**Uncharacterized protein (PF3D7_1312700) in Plasmodium falciparum**

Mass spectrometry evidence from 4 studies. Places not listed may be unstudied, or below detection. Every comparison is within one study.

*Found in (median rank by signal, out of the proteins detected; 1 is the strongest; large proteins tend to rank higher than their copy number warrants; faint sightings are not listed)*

asexual blood stage (Plasmodium falciparum with Homo sapiens) — #690 of 5900 (1 study)
gametocytes — #1500 of 4300 (1 study)
cultured cells — #1500 of 3800 (2 studies, 570 to 2500)
cultured cells (Plasmodium falciparum with Homo sapiens) — #1600 of 2500 (1 study)

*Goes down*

DPL deletion vs wild type, day 9, in Plasmodium falciparum IGP2 gametocytes in cultured human red blood cells: 1.9× (n=4)
DPL deletion vs wild type, day 12, in Plasmodium falciparum IGP2 gametocytes in cultured human red blood cells: 1.5× (n=4)